# I79_000735 Coatomer subunit beta in Cricetulus griseus

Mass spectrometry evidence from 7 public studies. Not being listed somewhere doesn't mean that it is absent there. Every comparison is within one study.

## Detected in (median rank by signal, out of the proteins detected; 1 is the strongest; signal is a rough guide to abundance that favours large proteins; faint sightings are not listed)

- CHO-K1GS cells [rank 300 of 4700 (1 study)]
- CHO-K1 cells [rank 310 of 3700 (4 studies, 140 to 430)]
- V79 cells [rank 1100 of 2200 (1 study)]
- CHO cells [rank 840 of 1200 (1 study)]

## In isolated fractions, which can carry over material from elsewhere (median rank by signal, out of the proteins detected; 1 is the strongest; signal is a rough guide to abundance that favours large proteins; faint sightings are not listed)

- CHO cells, subcellular fractions pooled [rank 1000 of 4600 (1 study)]